## Danio rerio Cytochrome c oxidase subunit 7A2, mitochondrial (cox7a2a)

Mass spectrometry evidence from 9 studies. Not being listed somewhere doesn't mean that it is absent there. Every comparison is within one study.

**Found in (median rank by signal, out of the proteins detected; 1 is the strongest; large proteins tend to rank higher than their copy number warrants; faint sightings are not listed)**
endothelial cells [no. 260 of 2000 (1 study)]
larval trunk [no. 510 of 6800 (1 study)]
ventricle [no. 620 of 5000 (1 study)]
liver [no. 860 of 5200 (1 study)]
heart atrium [no. 370 of 830 (1 study)]
atrium [no. 1000 of 5300 (1 study)]
larva [no. 1300 of 6000 (1 study)]
testis [no. 600 of 1100 (1 study)]
sperm [no. 1900 of 4700 (1 study)]

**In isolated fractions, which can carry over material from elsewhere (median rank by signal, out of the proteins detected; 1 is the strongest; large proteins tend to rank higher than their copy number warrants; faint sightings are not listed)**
skeletal muscle, mitochondria [no. 140 of 1100 (1 study)]